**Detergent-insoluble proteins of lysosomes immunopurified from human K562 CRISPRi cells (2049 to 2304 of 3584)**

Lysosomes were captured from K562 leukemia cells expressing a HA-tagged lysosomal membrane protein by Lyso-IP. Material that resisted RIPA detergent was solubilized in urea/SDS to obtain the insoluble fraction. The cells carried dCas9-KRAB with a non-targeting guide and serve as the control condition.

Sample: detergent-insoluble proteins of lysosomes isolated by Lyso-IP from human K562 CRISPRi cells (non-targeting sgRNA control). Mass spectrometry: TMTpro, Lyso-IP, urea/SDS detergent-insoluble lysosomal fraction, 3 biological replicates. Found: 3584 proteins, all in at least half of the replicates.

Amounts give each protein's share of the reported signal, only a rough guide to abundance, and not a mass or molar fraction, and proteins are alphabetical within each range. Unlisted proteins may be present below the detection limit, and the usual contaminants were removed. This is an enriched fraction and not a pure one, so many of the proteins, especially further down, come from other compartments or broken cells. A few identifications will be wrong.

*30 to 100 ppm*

| Gene name | Protein name |
| --- | --- |
| ABCC5 | ATP-binding cassette sub-family C member 5 |
| ACVR2B | Activin receptor type-2B |
| ADCY7 | Adenylate cyclase type 7 |
| ADRM1 | Proteasomal ubiquitin receptor ADRM1 |
| AGAP3 | Arf-GAP with GTPase, ANK repeat and PH domain-containing protein 3 |
| AGK | Acylglycerol kinase, mitochondrial |
| AIDA | Axin interactor, dorsalization-associated protein |
| AKR1C1 | Aldo-keto reductase family 1 member C1 |
| ANAPC7 | Anaphase-promoting complex subunit 7 |
| ANKMY2 | Ankyrin repeat and MYND domain-containing protein 2 |
| APIP | Methylthioribulose-1-phosphate dehydratase |
| ARMC1 | Armadillo repeat-containing protein 1 |
| ATG4A | Cysteine protease ATG4A |
| ATP2B2 | Plasma membrane calcium-transporting ATPase 2 |
| AURKB | Aurora kinase B |
| B3GAT3 | Galactosylgalactosylxylosylprotein 3-beta-glucuronosyltransferase 3 |
| BCL2L13 | Bcl-2-like protein 13 |
| BLOC1S1 | Biogenesis of lysosome-related organelles complex 1 subunit 1 |
| BMS1 | Ribosome biogenesis protein BMS1 homolog |
| BRK1 | Protein BRICK1 |
| BTF3L4 | Transcription factor BTF3 homolog 4 |
| C1GALT1 | Glycoprotein-N-acetylgalactosamine 3-beta-galactosyltransferase 1 |
| C1GALT1C1 | C1GALT1-specific chaperone 1 |
| CAPN2 | Calpain-2 catalytic subunit |
| CBR3 | Carbonyl reductase [NADPH] 3 |
| CC2D1B | Coiled-coil and C2 domain-containing protein 1B |
| CCDC134 | Coiled-coil domain-containing protein 134 |
| CCDC59 | Thyroid transcription factor 1-associated protein 26 |
| CHERP | Calcium homeostasis endoplasmic reticulum protein |
| CHML | Rab proteins geranylgeranyltransferase component A 2 |
| CHMP6 | Charged multivesicular body protein 6 |
| CIP2A | Protein CIP2A |
| CIR1 | Corepressor interacting with RBPJ 1 |
| CLDND1 | Claudin domain-containing protein 1 |
| CLPB | Mitochondrial disaggregase |
| CNPY2 | Protein canopy homolog 2 |
| CNPY3 | Protein canopy homolog 3 |
| COCH | Cochlin |
| CPQ | Carboxypeptidase Q |
| CRYZ | Quinone oxidoreductase |
| CSNK2A2 | Casein kinase II subunit alpha' |
| CTDSP1 | Carboxy-terminal domain RNA polymerase II polypeptide A small phosphatase 1 |
| CUL4B | Cullin-4B |
| CYB5R1 | NADH-cytochrome b5 reductase 1 |
| DAZAP1 | DAZ-associated protein 1 |
| DCAKD | Dephospho-CoA kinase domain-containing protein |
| DDOST | Dolichyl-diphosphooligosaccharide--protein glycosyltransferase 48 kDa subunit |
| DDR1 | Epithelial discoidin domain-containing receptor 1 |
| DDX55 | ATP-dependent RNA helicase DDX55 |
| DEK | Protein DEK |
| DIPK2A | Divergent protein kinase domain 2A |
| DLGAP4 | Disks large-associated protein 4 |
| DLK1 | Protein delta homolog 1 |
| DNAJB4 | DnaJ homolog subfamily B member 4 |
| DNAJC16 | DnaJ homolog subfamily C member 16 |
| DNAJC8 | DnaJ homolog subfamily C member 8 |
| DNAJC9 | DnaJ homolog subfamily C member 9 |
| DPP3 | Dipeptidyl peptidase 3 |
| EBAG9 | Receptor-binding cancer antigen expressed on SiSo cells |
| EBNA1BP2 | Probable rRNA-processing protein EBP2 |
| ECPAS | Proteasome adapter and scaffold protein ECM29 |
| EIF4B | Eukaryotic translation initiation factor 4B |
| ELP1 | Elongator complex protein 1 |
| EMC8 | ER membrane protein complex subunit 8 |
| ERBIN | Erbin |
| ERH | Enhancer of rudimentary homolog |
| EXOC5 | Exocyst complex component 5 |
| EXOC7 | Exocyst complex component 7 |
| EXOC8 | Exocyst complex component 8 |
| FAM20B | Glycosaminoglycan xylosylkinase |
| FHL3 | Four and a half LIM domains protein 3 |
| FIP1L1 | Pre-mRNA 3'-end-processing factor FIP1 |
| FKBP15 | FK506-binding protein 15 |
| FKBP2 | Peptidyl-prolyl cis-trans isomerase FKBP2 |
| GAR1 | H/ACA ribonucleoprotein complex subunit 1 |
| GATD3B |  |
| GLUL | Glutamine synthetase |
| GNB1L | Guanine nucleotide-binding protein subunit beta-like protein 1 |
| GNPAT | Dihydroxyacetone phosphate acyltransferase |
| GOLGA7B | Golgin subfamily A member 7B |
| GOPC | Golgi-associated PDZ and coiled-coil motif-containing protein |
| GPR107 | Protein GPR107 |
| GPR89B | Golgi pH regulator B |
| GPS1 | COP9 signalosome complex subunit 1 |
| GPX4 | Phospholipid hydroperoxide glutathione peroxidase GPX4 |
| GSK3A | Glycogen synthase kinase-3 alpha |
| H2AZ1 | Histone H2A.Z |
| H3C15 | Histone H3.2 |
| HACD3 | Very-long-chain (3R)-3-hydroxyacyl-CoA dehydratase 3 |
| HACL1 | 2-hydroxyacyl-CoA lyase 1 |
| HAX1 | HCLS1-associated protein X-1 |
| HELLS | Lymphoid-specific helicase |
| HGFAC | Hepatocyte growth factor activator serine protease |
| HLTF | Helicase-like transcription factor |
| HPRT1 | Hypoxanthine-guanine phosphoribosyltransferase |
| ICAM1 | Intercellular adhesion molecule 1 |
| IDH3B | Isocitrate dehydrogenase [NAD] subunit beta, mitochondrial |
| IER3IP1 | Immediate early response 3-interacting protein 1 |
| IGSF3 | Immunoglobulin superfamily member 3 |
| IL10RB | Interleukin-10 receptor subunit beta |
| ISY1 | Pre-mRNA-splicing factor ISY1 homolog |
| ITGA5 | Integrin alpha-5 |
| KIAA2013 | Uncharacterized protein KIAA2013 |
| LNPK | Endoplasmic reticulum junction formation protein lunapark |
| MAGEC1 | Melanoma-associated antigen C1 |
| MAN2A2 | Alpha-mannosidase 2x |
| MARCHF8 | E3 ubiquitin-protein ligase MARCHF8 |
| MBOAT7 | Membrane-bound acylglycerophosphatidylinositol O-acyltransferase MBOAT7 |
| MCTS1 | Malignant T-cell-amplified sequence 1 |
| MDN1 | Midasin |
| METTL15 | 12S rRNA N(4)-cytidine methyltransferase METTL15 |
| MMTAG2 | Multiple myeloma tumor-associated protein 2 |
| MON2 | Protein MON2 homolog |
| MORF4L1 | Mortality factor 4-like protein 1 |
| MRPL12 | Large ribosomal subunit protein bL12m |
| MRPL39 | Large ribosomal subunit protein mL39 |
| MRPL58 | Large ribosomal subunit protein mL62 |
| MRPS15 | Small ribosomal subunit protein uS15m |
| MRPS28 | Small ribosomal subunit protein bS1m |
| MRPS6 | Small ribosomal subunit protein bS6m |
| MTMR14 | Phosphatidylinositol-3,5-bisphosphate 3-phosphatase MTMR14 |
| MTREX | Exosome RNA helicase MTR4 |
| N4BP1 | NEDD4-binding protein 1 |
| NACA | Nascent polypeptide-associated complex subunit alpha, muscle-specific form |
| NAGPA | N-acetylglucosamine-1-phosphodiester alpha-N-acetylglucosaminidase |
| NCKAP1 | Nck-associated protein 1 |
| NDUFA12 | NADH dehydrogenase [ubiquinone] 1 alpha subcomplex subunit 12 |
| NDUFS1 | NADH-ubiquinone oxidoreductase 75 kDa subunit, mitochondrial |
| NEU1 | Sialidase-1 |
| NHP2 | H/ACA ribonucleoprotein complex subunit 2 |
| NKAPD1 | Uncharacterized protein NKAPD1 |
| NLN | Neurolysin, mitochondrial |
| NOC2L | Nucleolar complex protein 2 homolog |
| NOC4L | Nucleolar complex protein 4 homolog |
| NOLC1 | Nucleolar and coiled-body phosphoprotein 1 |
| NOP56 | Nucleolar protein 56 |
| NUDT5 | ADP-sugar pyrophosphatase |
| NUP37 | Nucleoporin Nup37 |
| OBSL1 | Obscurin-like protein 1 |
| ODR4 | Protein odr-4 homolog |
| OGT | UDP-N-acetylglucosamine--peptide N-acetylglucosaminyltransferase 110 kDa subunit |
| OPTN | Optineurin |
| OSBPL11 | Oxysterol-binding protein-related protein 11 |
| P2RX4 | P2X purinoceptor 4 |
| PAIP1 | Polyadenylate-binding protein-interacting protein 1 |
| PAK4 | Serine/threonine-protein kinase PAK 4 |
| PARK7 | Parkinson disease protein 7 |
| PDCD5 | Programmed cell death protein 5 |
| PDIA5 | Protein disulfide-isomerase A5 |
| PFDN1 | Prefoldin subunit 1 |
| PIP4K2B | Phosphatidylinositol 5-phosphate 4-kinase type-2 beta |
| PIP4P2 | Type 2 phosphatidylinositol 4,5-bisphosphate 4-phosphatase |
| PKN3 | Serine/threonine-protein kinase N3 |
| PKP4 | Plakophilin-4 |
| PLOD3 | Multifunctional procollagen lysine hydroxylase and glycosyltransferase LH3 |
| PPME1 | Protein phosphatase methylesterase 1 |
| PRG2 | Bone marrow proteoglycan |
| PRKAB1 | 5'-AMP-activated protein kinase subunit beta-1 |
| PRKCQ | Protein kinase C theta type |
| PRMT1 | Protein arginine N-methyltransferase 1 |
| PRPF3 | U4/U6 small nuclear ribonucleoprotein Prp3 |
| PRPF4 | U4/U6 small nuclear ribonucleoprotein Prp4 |
| PRPF40A | Pre-mRNA-processing factor 40 homolog A |
| PSMB7 | Proteasome subunit beta type-7 |
| PSME3 | Proteasome activator complex subunit 3 |
| PSTPIP2 | Proline-serine-threonine phosphatase-interacting protein 2 |
| PTPRF | Receptor-type tyrosine-protein phosphatase F |
| PURA | Transcriptional activator protein Pur-alpha |
| PYCR1 | Pyrroline-5-carboxylate reductase 1, mitochondrial |
| RAB1B | Ras-related protein Rab-1B |
| RAB24 | Ras-related protein Rab-24 |
| RAB5A | Ras-related protein Rab-5A |
| RABL6 | Rab-like protein 6 |
| RALB | Ras-related protein Ral-B |
| RARS2 | Probable arginine--tRNA ligase, mitochondrial |
| RAVER1 | Ribonucleoprotein PTB-binding 1 |
| RBM25 | RNA-binding protein 25 |
| RBM4 | RNA-binding protein 4 |
| REEP4 | Receptor expression-enhancing protein 4 |
| RETREG3 | Reticulophagy regulator 3 |
| RHOBTB3 | Rho-related BTB domain-containing protein 3 |
| RPL36 | Large ribosomal subunit protein eL36 |
| RPS14 | Small ribosomal subunit protein uS11 |
| RPS24 | Small ribosomal subunit protein eS24 |
| RPS5 | Small ribosomal subunit protein uS7 |
| RRBP1 | Ribosome-binding protein 1 |
| RSPRY1 | RING finger and SPRY domain-containing protein 1 |
| SART1 | U4/U6.U5 tri-snRNP-associated protein 1 |
| SDC4 | Syndecan-4 |
| SDHB | Succinate dehydrogenase [ubiquinone] iron-sulfur subunit, mitochondrial |
| SEC62 | Translocation protein SEC62 |
| SEMA4C | Semaphorin-4C |
| SGMS1 | Phosphatidylcholine:ceramide cholinephosphotransferase 1 |
| SHC1 | SHC-transforming protein 1 |
| SHTN1 | Shootin-1 |
| SIRT7 | NAD-dependent protein deacetylase sirtuin-7 |
| SIX5 | Homeobox protein SIX5 |
| SLC16A1 | Monocarboxylate transporter 1 |
| SLC16A9 | Monocarboxylate transporter 9 |
| SLC25A12 | Electrogenic aspartate/glutamate antiporter SLC25A12, mitochondrial |
| SLC25A3 | Solute carrier family 25 member 3 |
| SLC29A1 | Equilibrative nucleoside transporter 1 |
| SLC35B2 | Adenosine 3'-phospho 5'-phosphosulfate transporter 1 |
| SLC38A10 | Solute carrier family 38 member 10 |
| SLC39A3 | Zinc transporter ZIP3 |
| SLC39A8 | Metal cation symporter ZIP8 |
| SLC48A1 | Heme transporter HRG1 |
| SLC6A9 | Sodium- and chloride-dependent glycine transporter 1 |
| SLC9A6 | Sodium/hydrogen exchanger 6 |
| SMC1A | Structural maintenance of chromosomes protein 1A |
| SNRPD1 | Small nuclear ribonucleoprotein Sm D1 |
| SNX12 | Sorting nexin-12 |
| SOD2 | Superoxide dismutase [Mn], mitochondrial |
| SPECC1L | Cytospin-A |
| SQLE | Squalene monooxygenase |
| SRSF1 | Serine/arginine-rich splicing factor 1 |
| SSR4 | Translocon-associated protein subunit delta |
| ST6GAL1 | Beta-galactoside alpha-2,6-sialyltransferase 1 |
| STAU1 | Double-stranded RNA-binding protein Staufen homolog 1 |
| STING1 | Stimulator of interferon genes protein |
| STX5 | Syntaxin-5 |
| SUN1 | SUN domain-containing protein 1 |
| TARS2 | Threonine--tRNA ligase, mitochondrial |
| TBC1D5 | TBC1 domain family member 5 |
| TFB1M | Dimethyladenosine transferase 1, mitochondrial |
| TFB2M | Dimethyladenosine transferase 2, mitochondrial |
| TIMM23 | Mitochondrial import inner membrane translocase subunit Tim23 |
| TKT | Transketolase |
| TMED5 | Transmembrane emp24 domain-containing protein 5 |
| TMED7 | Transmembrane emp24 domain-containing protein 7 |
| TMEM106C | Transmembrane protein 106C |
| TOE1 | Target of EGR1 protein 1 |
| TOMM20 | Mitochondrial import receptor subunit TOM20 homolog |
| TOMM22 | Mitochondrial import receptor subunit TOM22 homolog |
| TOR1B | Torsin-1B |
| TPD52L1 | Tumor protein D53 |
| TRAF2 | TNF receptor-associated factor 2 |
| TRIM21 | E3 ubiquitin-protein ligase TRIM21 |
| TRIM4 | E3 ubiquitin-protein ligase TRIM4 |
| TRIP6 | Thyroid receptor-interacting protein 6 |
| TSPAN6 | Tetraspanin-6 |
| TST | Thiosulfate sulfurtransferase |
| TXN2 | Thioredoxin, mitochondrial |
| TYRO3 | Tyrosine-protein kinase receptor TYRO3 |
| UBE2O | (E3-independent) E2 ubiquitin-conjugating enzyme |
| UQCRB | Cytochrome b-c1 complex subunit 7 |
| VPS37C | Vacuolar protein sorting-associated protein 37C |
| VRK1 | Serine/threonine-protein kinase VRK1 |
| WASHC2A | WASH complex subunit 2A |
| WASHC4 | WASH complex subunit 4 |
| WBP2 | WW domain-binding protein 2 |
| WDR77 | Methylosome protein WDR77 |
| WDR91 | WD repeat-containing protein 91 |
| ZC3H11A | Zinc finger CCCH domain-containing protein 11A |
| ZDHHC14 | Palmitoyltransferase ZDHHC14 |
| ZDHHC5 | Palmitoyltransferase ZDHHC5 |